## EH domain-binding protein 1-like protein 1 (Ehbp1l1), Mus musculus

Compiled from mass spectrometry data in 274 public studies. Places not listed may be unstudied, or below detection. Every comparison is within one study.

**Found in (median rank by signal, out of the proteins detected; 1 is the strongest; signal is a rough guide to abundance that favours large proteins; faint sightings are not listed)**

  diaphragm — no. 220 of 6100 (1 study)
  ML-1 cells — no. 640 of 7000 (1 study)
  KPK cells — no. 560 of 3700 (1 study)
  rectus femoris muscle — no. 490 of 2700 (1 study)
  muscle — no. 610 of 3500 (3 studies, 400 to 1800)
  MutuDC cells — no. 840 of 6400 (1 study)
  quadriceps muscle — no. 610 of 3100 (3 studies, 520 to 620)
  plantaris muscle — no. 200 of 300 (1 study)
  soleus muscle — no. 850 of 4800 (5 studies, 500 to 1400)
  spinal cord macrophages — no. 1100 of 8400 (1 study)
  lung tumor — no. 1000 of 5500 (1 study)
  bone marrow inflammatory monocytes — no. 1100 of 6700 (1 study)
  heart left ventricle — no. 1000 of 4200 (3 studies, 770 to 1400)
  back skin — no. 980 of 3600 (1 study)
  blood myeloid cells — no. 1300 of 6000 (1 study)
  gastrocnemius muscle — no. 950 of 3100 (6 studies, 480 to 1500)
  skeletal muscle — no. 1100 of 3600 (13 studies, middle half 810 to 1200)
  lung fibroblasts — no. 1800 of 7100 (1 study)
  NIH-3T3 cells — no. 1700 of 6200 (4 studies, 1400 to 1700)
  muscle-tendon junction — no. 1200 of 3400 (1 study)
  KP-1 cells — no. 1300 of 3600 (1 study)
  pericytes — no. 1500 of 5000 (1 study)
  triceps brachii muscle — no. 980 of 2000 (1 study)
  reticulocytes — no. 980 of 2000 (1 study)
  tibialis anterior muscle — no. 990 of 2000 (3 studies, 720 to 1300)
  blood plasma — no. 1100 of 2400 (1 study)
  muscle stem cells — no. 1900 of 6900 (1 study)
  cardiac outflow tract — no. 1800 of 6200 (1 study)
  forepaw — no. 1400 of 3500 (1 study)
  bone marrow-derived macrophages — no. 1800 of 6200 (8 studies, middle half 1000 to 2100)
  Hoxb8-derived neutrophils — no. 1500 of 3900 (1 study)
  C2C12 myotubes — no. 1500 of 3800 (3 studies, 690 to 2100)
  TtT/GF cells — no. 1100 of 2000 (1 study)
  bone marrow-derived dendritic cells — no. 1500 of 3200 (1 study)
  E0771 cells — no. 2000 of 6000 (1 study)
  J774A.1 cells — no. 2000 of 5900 (1 study)
  thoracic aorta — no. 2400 of 7900 (1 study)
  spleen — no. 2300 of 7000 (10 studies, middle half 1700 to 2900)
  dorsal root ganglion macrophages — no. 1200 of 1900 (1 study)
  gonadal white adipocytes — no. 2400 of 7600 (1 study)
  colon epithelial cells — no. 2300 of 6800 (3 studies, 1900 to 2400)
  tendon — no. 1700 of 3600 (1 study)
  preosteoclasts — no. 2100 of 5600 (1 study)
  fibroblasts — no. 2300 of 6400 (2 studies, 1600 to 2900)
  immortalized bone marrow-derived macrophages — no. 2000 of 4800 (4 studies, 1600 to 2500)
  heart — no. 1800 of 4100 (27 studies, middle half 1300 to 2200)
  bone marrow — no. 2500 of 7600 (2 studies, 2300 to 2800)
  epididymal white adipose tissue — no. 2300 of 6200 (3 studies, 2200 to 2700)
  embryonic fibroblasts — no. 2400 of 6500 (18 studies, middle half 1700 to 3000)
  cardiomyocytes — no. 2300 of 5800 (2 studies, 720 to 3800)
  iKras PDAC cells — no. 2200 of 5100 (1 study)
  left atrium — no. 2200 of 5300 (2 studies, 1300 to 3100)
  N9 microglia — no. 2500 of 6300 (1 study)
  bone marrow monocytes — no. 2000 of 4100 (1 study)
  intestine — no. 2700 of 7600 (3 studies, 2700 to 3300)
  left ventricle — no. 2200 of 4800 (5 studies, 1100 to 2500)
  AML cells — no. 2400 of 5600 (1 study)
  BMA3.1A7 cells — no. 2400 of 5500 (1 study)
  B16-F10 cells — no. 2800 of 7400 (1 study)
  aorta — no. 2200 of 4400 (3 studies, 1100 to 2500)
  right atrium — no. 2400 of 5500 (2 studies, 1400 to 3400)
  heart infarct border zone — no. 1800 of 2900 (1 study)
  bone marrow neutrophils — no. 2200 of 4100 (2 studies, 1800 to 2500)
  lung neutrophils — no. 2100 of 4000 (2 studies, 1900 to 2400)
  blood progenitor cells — no. 3100 of 8300 (1 study)
  subcutaneous white adipose tissue — no. 2700 of 6100 (3 studies, 2300 to 3100)
  gonadal adipose tissue — no. 2700 of 6400 (1 study)
  right ventricle — no. 2400 of 4900 (3 studies, 1100 to 2700)
  CD8+ T cells — no. 3000 of 7700 (4 studies, 910 to 4400)
  C2C12 cells — no. 2700 of 6100 (2 studies, 2700 to 2800)
  Th2 cells — no. 3000 of 7200 (2 studies, 2900 to 3100)
  colon (Mus musculus with Citrobacter rodentium) — no. 2400 of 4700 (1 study)
  B cells — no. 3000 of 7000 (2 studies, 2000 to 4000)
  immortalized macrophages — no. 2500 of 4900 (1 study)
  lung adenocarcinoma cells — no. 2700 of 5500 (1 study)
  synovial fluid cells — no. 2000 of 3100 (1 study)
  naive CD4+ T cells — no. 2500 of 4500 (1 study)
  peritoneal macrophages — no. 3000 of 6800 (1 study)
  Hoxb8-derived macrophages — no. 2600 of 5100 (2 studies, 2500 to 2800)
  CLU177 cells — no. 2400 of 4100 (1 study)
  skin fibroblasts — no. 2700 of 5400 (1 study)
  brown adipose tissue — no. 2700 of 5300 (6 studies, 1000 to 3700)
  visceral adipose tissue — no. 3500 of 8700 (1 study)
  colon — no. 3100 of 6800 (4 studies, 2200 to 5900)
  glomeruli — no. 3700 of 9700 (1 study)
  tenocytes — no. 2900 of 6200 (1 study)
  cortical astrocytes — no. 3000 of 6500 (1 study)
  RAW264.7 cells — no. 2700 of 5100 (4 studies, 1500 to 3700)
  IMG microglial cells — no. 3400 of 7700 (2 studies, 2900 to 3900)
  Th17 cells — no. 3000 of 6000 (1 study)
  BV-2 cells — no. 3200 of 7100 (2 studies, 2900 to 3600)
  bEnd.3 cells — no. 2900 of 5300 (2 studies, 2600 to 3100)
  microglia — no. 3200 of 6700 (4 studies, 1900 to 5800)
  lineage-negative bone marrow cells — no. 2500 of 4000 (1 study)
  subcutaneous adipose tissue — no. 3700 of 8700 (1 study)
  peritoneal exudate cells — no. 2700 of 4700 (1 study)
  adipose tissue — no. 3200 of 6500 (1 study)
  mast cells — no. 3200 of 6600 (1 study)
  blood basophils — no. 2400 of 3700 (1 study)
  intestinal crypts — no. 2600 of 4100 (1 study)
  cultured microglia — no. 3400 of 7000 (1 study)
  Hoxb8 progenitor cells — no. 2800 of 4800 (1 study)
  testis — no. 3800 of 8400 (3 studies, 3500 to 5200)
  primary myoblasts — no. 2900 of 5000 (2 studies, 2600 to 3300)
  small intestine — no. 3200 of 6000 (2 studies, 3000 to 3400)
  colon epithelium (Mus musculus with Citrobacter rodentium) — no. 3300 of 6300 (1 study)
  stomach — no. 3700 of 7700 (3 studies, 3100 to 4000)
  forearm bone — no. 3400 of 6400 (1 study)
  γδT17 cells — no. 3300 of 6100 (1 study)
  Hepa 1-6 cells — no. 3400 of 6100 (2 studies, 2600 to 4200)
  femur — no. 3400 of 6200 (1 study)
  calvarial osteoblasts — no. 3100 of 4800 (1 study)
  pancreatic cancer cells — no. 3700 of 7100 (1 study)
  small cell lung cancer cells — no. 3400 of 5700 (1 study)
  kidney glomerulus — no. 4200 of 8800 (1 study)
  activated B cells — no. 4000 of 7800 (2 studies, 3500 to 4500)
  Ba/F3 cells — no. 3400 of 5700 (1 study)
  lung — no. 3700 of 6800 (10 studies, middle half 3400 to 4000)
  jejunum — no. 4000 of 7600 (2 studies, 2600 to 5400)
  cytotoxic T cells — no. 3800 of 6700 (4 studies, 3200 to 4100)
  activated splenocytes — no. 3300 of 5000 (1 study)
  intestinal epithelial cells — no. 3900 of 7300 (1 study)
  natural killer cells — no. 3200 of 4600 (1 study)
  pelvis — no. 3600 of 6100 (1 study)
  embryonic stem cells — no. 3700 of 6400 (1 study)
  peritoneal mast cells — no. 3200 of 4700 (1 study)
  round spermatids — no. 3900 of 7000 (1 study)
  distal colon — no. 3700 of 6000 (1 study)
  podocytes — no. 4100 of 7400 (1 study)
  macrophages — no. 3500 of 5500 (2 studies, 3500 to 3600)
  ovary — no. 3700 of 5900 (1 study)
  large intestine — no. 4200 of 7300 (1 study)
  liver — no. 4300 of 7300 (8 studies, middle half 3600 to 4700)
  cancer-associated fibroblasts — no. 3800 of 5500 (1 study)
  hippocampus — no. 3900 of 5800 (1 study)
  liver sinusoidal endothelial cells — no. 4200 of 6500 (1 study)
  NSC-34 cells — no. 4100 of 6300 (1 study)
  proximal colon — no. 4000 of 5900 (1 study)
  forebrain — no. 4600 of 7600 (1 study)
  ileum — no. 4100 of 6100 (1 study)
  CD4+ T cells — no. 4500 of 7200 (2 studies, 4400 to 4700)
  sciatic nerve — no. 4400 of 6800 (2 studies, 4300 to 4600)
  brain endothelial cells — no. 4600 of 7200 (1 study)
  brain — no. 4800 of 7800 (3 studies, 2800 to 5600)
  lymph node T cells — no. 4600 of 7000 (1 study)
  spinal cord — no. 4800 of 6900 (1 study)
  pancreas — no. 5200 of 7900 (1 study)
  mammary xenograft tumor (Homo sapiens with Mus musculus) — no. 5300 of 8100 (1 study)
  T cells — no. 5200 of 7400 (1 study)
  kidney — no. 6100 of 9400 (2 studies, 5200 to 7000)

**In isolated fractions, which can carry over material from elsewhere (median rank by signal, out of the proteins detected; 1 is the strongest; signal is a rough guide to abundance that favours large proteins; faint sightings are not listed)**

  gastrocnemius muscle, soluble fraction — no. 180 of 4300 (1 study)
  pancreas, peptide fraction (molecular weight cut-off filtrate) — no. 130 of 470 (1 study)
  heart, membranes — no. 430 of 4900 (1 study)
  primary myoblasts, cytoplasm — no. 390 of 3800 (1 study)
  skeletal muscle, cytosol — no. 390 of 1500 (1 study)
  heart left ventricle, soluble fraction — no. 910 of 3800 (1 study)
  bone marrow, cytoplasm — no. 1800 of 7300 (1 study)

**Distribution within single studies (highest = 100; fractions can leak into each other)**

  liver 100, kidney 36, brain 29
  skeletal muscle 100, subcutaneous white adipose tissue 40, heart 40, spleen 39, down to kidney 12
  fractions of 4T1 cells: small extracellular vesicles 100, blebbisomes 93, motile vesicles 80, large extracellular vesicles 79, down to 2800 g pellet 27

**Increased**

  splenic CD23+ B cells from mice, purified and stimulated in vitro; TLR9 ligand added vs none, in Rock1 knockout B cells stimulated with anti-IgM and anti-CD40: 1.3× (n=4)
  B cells purified from lymph nodes of adult C57BL/6 mice; anti-CD40 + IL-4 (40 h) vs naive: 1.6× (n=3)
  interscapular brown adipose tissue of mice; high-fat diet vs normal chow diet: 1.3× (n=4)
  primary CD4+ T cells from mice transduced with a Foxk1 vector vs primary CD4+ T cells from mice transduced with an empty vector; FOXK1 overexpression vs empty vector, both activated with CD3/CD28 for 24 h: 1.6× (n=4)
  mouse CD8 T cells activated and expanded in culture for 8 days; Dot1l knockout vs wild type: 1.7× (n=4)
  mouse CD8 T cells activated and expanded in culture for 8 days; SGC-0946 vs DMSO: 2× (n=4)
  CD8 T cells from spleen of mice; Ant2 knockout vs wild type: quantified only in Ant2 knockout (n=5)
  hearts of 26-day-old Bud23 fl/fl mice; Bud23 knockout (Mck-Cre) vs Cre-negative littermate control: 1.6× (n=3)
  heart of young mice; cardiac-specific Cox10 knockout vs wild type: 1.4× (n=5)
  neutrophils differentiated from mouse Hoxb8 cells for 4 days vs mouse Hoxb8 cell-derived progenitors, before differentiation; day 4 neutrophils vs day 0 progenitors, control cells: 2.9× (n=3)
  immortalized mouse macrophages (wild type); LPS (6 h) vs untreated: 1.9× (n=3)
  immortalized mouse macrophages (wild type); LPS (24 h) vs untreated: 2× (n=3)
  immortalized mouse macrophages with CRISPR MARCKS knockout; LPS (24 h) vs untreated, in MARCKS knockout cells: 2.2× (n=3)
  cytoplasmic fraction of livers from 3-month-old C57BL/6 mice; hepatocyte-specific Atg7 knockout vs control: 5.3×
  pancreas of mice; cerulein-induced acute pancreatitis vs sham: 2.1× (n=6)
  sorted blood reticulocytes of mice; Ube2h conditional knockout (Vav1-Cre) vs wild type: 1.4× (n=3)
  sorted blood reticulocytes of mice; Maea conditional knockout (Vav1-Cre) vs wild type: 1.4× (n=2)
  subcutaneous white adipose tissue of adult male C57BL/6 mice; high-fat diet vs control diet: 1.6× (n=6)
  visceral white adipose tissue of adult male C57BL/6 mice; high-fat diet vs control diet: 1.6× (n=6)
  visceral white adipose tissue of adult male C57BL/6 mice; high-fat diet in low responders vs control diet: 1.5× (n=6)

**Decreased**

  secreted proteins in concentrated culture supernatant of mouse 9091 pancreatic cancer cells; trametinib plus nintedanib (3 days) vs untreated: 1.6× (n=3)
  secreted proteins in concentrated culture supernatant of mouse 9091 pancreatic cancer cells; trametinib plus nintedanib (7 days) vs untreated: 2.1× (n=3)
  primary B cells from mouse lymph nodes; activated vs naive: 1.5× (n=3)
  brain of C57BL/6J mice; 4 weeks vs 1 week of age: 1.6× (n=9)
  C2C12 mouse myotubes; sorafenib vs DMSO: 2.7× (n=3)
  EpCAM+ colonic epithelial cells sorted from distal colon of C57BL/6 mice; wild-type C. rodentium-attached cells (6 dpi) vs uninfected: 1.4× (n=3)
  EpCAM+ colonic epithelial cells sorted from distal colon of C57BL/6 mice; CRM12 C. rodentium-attached cells (6 dpi) vs uninfected: 1.6× (n=3)
  mouse embryonic fibroblasts and early iPSC colonies during reprogramming with Yamanaka factors; CYLD-deficient vs wild-type, day 4 of reprogramming: 1.7× (n=3)
  mouse embryonic fibroblasts and early iPSC colonies during reprogramming with Yamanaka factors; day 3 vs day 0 of reprogramming, wild-type: 1.9× (n=3)
  gastrocnemius muscle of adult male mice; COX10 knockout vs wild type: 1.6× (n=3)
  livers of adult female mice after 24 h fasting; hepatocyte Tsc1 knockout with RagA GTP vs wild type: 1.3× (n=4)
  mouse embryonic fibroblast (MEF) cells; osmotic stress (sucrose 450 mosm/L, 24 h) vs control medium, both Bpgm knockdown: 1.5× (n=5)
  tibialis anterior skeletal muscle of adult mice; p300/CBP double knockout (day 5) vs wild type: 1.5× (n=3)
  testis of 21-month-old male C57BL/6J mice; young plasma sEV injection vs PBS injection: 2.1× (n=4)

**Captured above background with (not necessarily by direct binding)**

  TRAP eluates from hearts of RiboTag mice; HA ribosome pull-down vs control without HA, sham surgery: 2.9× (n=4)
  streptavidin pull-downs of TurboID-biotinylated proteins from mouse N2a neuroblastoma cells stably expressing TurboID, labelled with 50 µM biotin for 30 min; BIN1 isoform 1-TurboID vs cytosolic TurboID proximity labeling: 2.8× (n=3)
  streptavidin pull-downs from sternocleidomastoid muscle of biotin-injected mice; neurofascin-155-TurboID proximity labelling vs no-TurboID control: quantified only in Nfasc-TurboID (n=2)

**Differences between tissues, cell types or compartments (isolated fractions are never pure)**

  Mus musculus; liver vs brain: 3.4× higher (n=2)
  Mus musculus nuclear extract; lung vs liver, ZT7: 5.9× higher (n=3)
  Mus musculus nuclear extract; lung vs liver, ZT10: 3.6× higher (n=3)
  heart tissue of mice; right atrium vs right ventricle: 1.7× lower (n=3)
  Mus musculus T-cell blasts; exosomes vs parental cell lysate: quantified only in CD8 exosomes (n=3)

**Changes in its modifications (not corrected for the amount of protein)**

  S1383 phosphorylation (Q99MS7): mouse 3T3-L1 adipocytes differentiated in culture; insulin (100 nM, 10 min) vs no insulin, in MPQ-treated cells: 1.7× higher (n=4)
  S1383 phosphorylation (Q99MS7): mouse 3T3-L1 adipocytes differentiated in culture; chronic insulin vs untreated, both insulin-stimulated: 2.9× lower (n=4)
  S1383 phosphorylation (Q99MS7): mouse 3T3-L1 adipocytes differentiated in culture; TNF vs untreated, both insulin-stimulated: 1.5× lower (n=4)
  S1383 phosphorylation (Q99MS7): mouse 3T3-L1 adipocytes differentiated in culture; antimycin A vs untreated, both insulin-stimulated: 4.6× higher (n=4)
  S1383 phosphorylation (Q99MS7): mouse 3T3-L1 adipocytes differentiated in culture; antimycin A vs untreated, both unstimulated: 5× higher (n=4)
  S1383 phosphorylation (Q99MS7): ULK1/ULK2 double knockout mouse embryonic fibroblasts; HBSS starvation (1 h) vs fed DMEM, in ULK1-re-expressing cells: 1.8× higher (n=5)
  S1444 phosphorylation (Q99MS7): mouse 3T3-L1 adipocytes differentiated in culture; insulin (100 nM, 10 min) vs no insulin, in antimycin A-treated cells: 1.6× higher (n=4)
  S1444 phosphorylation (Q99MS7): mouse 3T3-L1 adipocytes differentiated in culture; chronic insulin vs untreated, both insulin-stimulated: 2.1× lower (n=4)
  S1444 phosphorylation (Q99MS7): mouse 3T3-L1 adipocytes differentiated in culture; dexamethasone vs untreated, both insulin-stimulated: 2× lower (n=4)
  S1444 phosphorylation (Q99MS7): mouse 3T3-L1 adipocytes differentiated in culture; dexamethasone vs untreated, both unstimulated: 1.7× lower (n=4)
  S1444 phosphorylation (Q99MS7): mouse Ba/F3 pro-B cells expressing JAK2; ruxolitinib and EPO vs EPO alone, wild-type JAK2: 1.6× lower (n=4)
  S1460 phosphorylation (Q99MS7): 3T3-L1 adipocytes differentiated in culture from fibroblasts; insulin stimulation vs no insulin, both untreated: 4.7× higher (n=4)
  S1460 phosphorylation (Q99MS7): mouse 3T3-L1 adipocytes differentiated in culture; insulin (100 nM, 10 min) vs no insulin, in control cells: 10× higher (n=6)
  S1460 phosphorylation (Q99MS7): mouse 3T3-L1 adipocytes differentiated in culture; insulin (100 nM, 10 min) vs no insulin, in dexamethasone-treated cells: 3.2× higher (n=4)
  S1460 phosphorylation (Q99MS7): mouse 3T3-L1 adipocytes differentiated in culture; insulin (100 nM, 10 min) vs no insulin, in TNF-treated cells: 10× higher (n=4)
  S1460 phosphorylation (Q99MS7): mouse 3T3-L1 adipocytes differentiated in culture; insulin (100 nM, 10 min) vs no insulin, in MPQ-treated cells: 10× higher (n=4); this study has 3 more such comparisons
  S1460 phosphorylation (Q99MS7): mouse Ba/F3 pro-B cells expressing JAK2; EPO vs untreated, wild-type JAK2: 2.5× higher (n=4)
  S1460 phosphorylation (Q99MS7): mouse Ba/F3 pro-B cells expressing JAK2; ruxolitinib and EPO vs EPO alone, wild-type JAK2: 1.9× lower (n=4)
  S1460 phosphorylation (Q99MS7): quiescent primary lung fibroblasts from mice, grown to confluence in culture; 450 mOsm/l medium vs 350 mOsm/l control, both at 37 °C: 1.7× higher (n=2)
  S1460 phosphorylation (Q99MS7): mouse NIH3T3 cell clones stably expressing human Erk1; day 3 vs day 1 after plating, Erk1 R84H: 3.7× lower (n=3)
  S170 and/or S173 phosphorylation (Q99MS7): mouse Ba/F3 pro-B cells expressing JAK2 V617F; MEK inhibitor vs DMSO: 1.6× higher (n=4)
  S191 phosphorylation (Q99MS7): mouse 3T3-L1 adipocytes differentiated in culture; dexamethasone vs untreated, both insulin-stimulated: 2.5× lower (n=4)
  S191 phosphorylation (Q99MS7): mouse 3T3-L1 adipocytes differentiated in culture; dexamethasone vs untreated, both unstimulated: 3.4× lower (n=4)
  S191 phosphorylation (Q99MS7): mouse 3T3-L1 adipocytes differentiated in culture; TNF vs untreated, both unstimulated: 2× lower (n=4)
  S191 phosphorylation (Q99MS7): mouse Ba/F3 pro-B cells expressing JAK2; JAK2 V617F vs wild-type JAK2, both untreated: 1.5× higher (n=4)
  S240 phosphorylation (Q99MS7): mouse Ba/F3 pro-B cells expressing JAK2; ruxolitinib and EPO vs EPO alone, wild-type JAK2: 2.2× higher (n=4)
  S240 phosphorylation (Q99MS7): quiescent primary lung fibroblasts from mice, grown to confluence in culture; 32 °C vs 37 °C, both in 350 mOsm/l medium: 1.5× higher (n=2)
  S245 phosphorylation (Q99MS7): mouse 3T3-L1 adipocytes differentiated in culture; dexamethasone vs untreated, both insulin-stimulated: 5.6× lower (n=4)
  S245 phosphorylation (Q99MS7): mouse 3T3-L1 adipocytes differentiated in culture; dexamethasone vs untreated, both unstimulated: 4.6× lower (n=4)
  S284 phosphorylation (Q99MS7): mouse 3T3-L1 adipocytes differentiated in culture; dexamethasone vs untreated, both insulin-stimulated: 2.7× lower (n=4)
  S284 phosphorylation (Q99MS7): mouse 3T3-L1 adipocytes differentiated in culture; dexamethasone vs untreated, both unstimulated: 3.2× lower (n=4)
  S284 phosphorylation (Q99MS7): mouse 3T3-L1 adipocytes differentiated in culture; TNF vs untreated, both unstimulated: 1.8× lower (n=4)
  S284 phosphorylation (Q99MS7): hearts of 15-week-old male FVB mice; ErbB2 knock-in with ERRα knockout vs wild type: 4.1× higher (n=5)
  S370 phosphorylation (Q99MS7): mouse Ba/F3 pro-B cells expressing JAK2; JAK2 V617F vs wild-type JAK2, both untreated: 2.2× lower (n=4)
  S370 phosphorylation (Q99MS7): mouse Ba/F3 pro-B cells expressing JAK2; EPO vs untreated, wild-type JAK2: 2.3× lower (n=4)
  S370 phosphorylation (Q99MS7): mouse Ba/F3 pro-B cells expressing JAK2; ruxolitinib and EPO vs EPO alone, wild-type JAK2: 2.1× higher (n=4)
  S370 phosphorylation (Q99MS7): mouse Ba/F3 cells expressing FLT3-ITD with the insertion in the juxtamembrane domain; quizartinib (24 h) vs untreated: 1.7× higher (n=4)
  S888 phosphorylation (Q99MS7): left ventricle tissue of adult mice; enalapril and metoprolol vs saline, in sham-operated mice: 2.4× lower (n=6)
  T278 phosphorylation (Q99MS7): mouse 3T3-L1 adipocytes differentiated in culture; dexamethasone vs untreated, both insulin-stimulated: 3.5× lower (n=4)
  T278 phosphorylation (Q99MS7): mouse 3T3-L1 adipocytes differentiated in culture; dexamethasone vs untreated, both unstimulated: 3.6× lower (n=4)
  T278 phosphorylation (Q99MS7): mouse Ba/F3 pro-B cells expressing JAK2; ruxolitinib and EPO vs EPO alone, wild-type JAK2: 1.6× higher (n=4)
  T278 phosphorylation (Q99MS7): mouse NIH3T3 cell clones stably expressing human Erk1; day 3 vs day 1 after plating, Erk1 R84S: 2.6× lower (n=3)
  T448 phosphorylation (Q99MS7): left ventricle tissue of adult mice; enalapril and metoprolol vs saline, in sham-operated mice: 2× higher (n=6)
  T448 phosphorylation (Q99MS7): muscle bundles of mice; compound 258 (2 h) vs vehicle (2 h): 3.6× lower (n=5)
  T448 phosphorylation (Q99MS7): mouse NIH3T3 cell clones stably expressing human Erk1; day 3 vs day 1 after plating, Erk1 R84H: 1.9× lower (n=3)